Title: gcvH2 – Glycine cleavage system H protein 2 in Pseudomonas aeruginosa [Q9HTX6]

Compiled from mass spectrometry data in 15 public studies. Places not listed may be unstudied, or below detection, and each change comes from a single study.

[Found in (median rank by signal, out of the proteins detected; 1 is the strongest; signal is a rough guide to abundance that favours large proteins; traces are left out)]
  cultured cells [no. 380 of 2800 (12 studies, middle half 250 to 770)]
  intracellular in epithelial cells (Pseudomonas aeruginosa with Homo sapiens) [no. 550 of 4200 (1 study)]
  pellicle biofilm [no. 540 of 1800 (1 study)]
  cultured cells (Pseudomonas aeruginosa with Pseudomonas phage phiKZ) [no. 1800 of 3300 (1 study)]

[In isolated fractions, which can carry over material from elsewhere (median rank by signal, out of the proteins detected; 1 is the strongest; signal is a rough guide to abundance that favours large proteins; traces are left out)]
  cultured cells, soluble fraction [no. 140 of 2200 (1 study)]
  cultured cells, membranes [no. 220 of 3600 (1 study)]
  cultured cells, extracellular vesicles [no. 320 of 1800 (1 study)]

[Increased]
  hydrogen peroxide (2 h) vs untreated 2 h control [Pseudomonas aeruginosa clinical isolate LESB58 grown in cation-adjusted Mueller-Hinton broth]: 2.9-fold (n=4)

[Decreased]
  carbenicillin (4 h) vs untreated 4 h control [Pseudomonas aeruginosa clinical isolate LESB58 grown in cation-adjusted Mueller-Hinton broth]: 1.9-fold (n=4)
  oxaborole-resistant mutant 5 vs wild type [Pseudomonas aeruginosa cultured in LB medium to early stationary phase]: 2.7-fold (n=4)
  oxaborole-resistant mutant 7 vs wild type [Pseudomonas aeruginosa cultured in LB medium to early stationary phase]: 3-fold (n=4)
  oxaborole-resistant mutant 10 vs wild type [Pseudomonas aeruginosa cultured in LB medium to early stationary phase]: 3-fold (n=4)
  oxaborole-resistant mutant 11 vs wild type [Pseudomonas aeruginosa cultured in LB medium to early stationary phase]: 3.2-fold (n=4)